**Octanoic acid**

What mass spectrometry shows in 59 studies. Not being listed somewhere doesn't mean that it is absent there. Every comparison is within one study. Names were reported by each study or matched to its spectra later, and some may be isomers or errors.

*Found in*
  blood plasma (Mus musculus)  5 studies
  liver (Mus musculus)  5 studies
  blood serum (Mus musculus)  5 studies
  blood plasma (Homo sapiens)  4 studies
  feces (Homo sapiens)  4 studies
  blood serum (Homo sapiens)  3 studies
  feces (Mus musculus)  3 studies
  cecal contents (Mus musculus)  2 studies
  bone marrow-derived macrophages (Mus musculus)  2 studies
  feces (microbial community with Homo sapiens)  2 studies
  whole animal (Caenorhabditis elegans)  1 study
  larva (Danio rerio)  1 study
  cultured cells (Fusobacterium nucleatum)  1 study
  pancreas (Homo sapiens)  1 study
  liver (Homo sapiens)  1 study
  urine (Homo sapiens)  1 study
  colon (Homo sapiens)  1 study
  cerebrospinal fluid (Homo sapiens)  1 study
  iPSC-derived cardiomyocytes (Homo sapiens)  1 study
  feces (Homo sapiens with microbial community)  1 study
  breast milk (Homo sapiens)  1 study
  esophageal mucosa (Homo sapiens)  1 study
  HEK293T cells (Homo sapiens)  1 study
  IMR-90 cells (Homo sapiens)  1 study
  clear cell renal cell carcinoma (Homo sapiens)  1 study
  kidney (Homo sapiens)  1 study
  gut (Mus musculus)  1 study
  intestine (Mus musculus)  1 study
  colon (Mus musculus)  1 study
  CD8+ T cells (Mus musculus)  1 study
  cecal contents (Mus musculus with Anaerostipes sp.)  1 study
  cecal contents (Mus musculus with Citrobacter portucalensis)  1 study
  feces (Mus musculus with Anaerostipes sp.)  1 study
  feces (Mus musculus with Citrobacter portucalensis)  1 study
  blood serum (Mus musculus with Citrobacter portucalensis)  1 study
  red blood cells (Mus musculus)  1 study
  lung (Mus musculus)  1 study
  skeletal muscle (tibialis anterior) (Mus musculus)  1 study
  skeletal muscle (upper arm) (Mus musculus)  1 study
  cecum (Mus musculus)  1 study
  cecum (Mus musculus with microbial community)  1 study
  blood serum (Mus musculus with Toxoplasma gondii)  1 study
  peripheral blood mononuclear cells (Mus musculus)  1 study
  spleen macrophages (Mus musculus)  1 study
  liver macrophages (Mus musculus)  1 study
  extraocular muscle (Mus musculus)  1 study
  quadriceps muscle (Mus musculus)  1 study
  cecal contents (Mus musculus with Tritrichomonas musculis)  1 study
  blood serum (Mus musculus with Tritrichomonas musculis)  1 study
  spleen (Mus musculus)  1 study
  bone marrow-derived macrophages (Mus musculus with Escherichia coli)  1 study
  gastrocnemius muscle (Mus musculus)  1 study
  3T3-L1 cells (Mus musculus)  1 study
  feces (Rattus norvegicus)  1 study
  liver (Rattus norvegicus)  1 study
  cerebral cortex (Rattus norvegicus)  1 study
  cultured cells (Trypanosoma brucei brucei)  1 study

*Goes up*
  Idh3b siRNA vs control siRNA, day 7 of differentiation — mouse 3T3-L1 cells — 1.9x (n=3)
  HbbTh3/+ beta-thalassemia model vs wild type — spleen of aged C57BL/6 mice — 1.7x (n=9)

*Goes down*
  MDI differentiation day 4 vs undifferentiated — mouse 3T3-L1 cells — 1.7x (n=3)
  MDI differentiation day 8 vs undifferentiated — mouse 3T3-L1 cells — 2.6x (n=3)
  day 7 of differentiation vs day 0, control siRNA — mouse 3T3-L1 cells — 3.2x (n=3)
  C. difficile VPI 10463 infection vs mock infection, both after cefoperazone — cecal content of C57BL/6 mice — 1.8x (n=5)
  Crohn's disease vs healthy controls — human feces — 2x (n=27)
  allogeneic bone marrow transplant vs naive — intestine of adult mice — 3x (n=4)
  beta-thalassemia (Hbbth3/+) vs wild type — liver macrophages from adult female mice — 2.7x (n=11)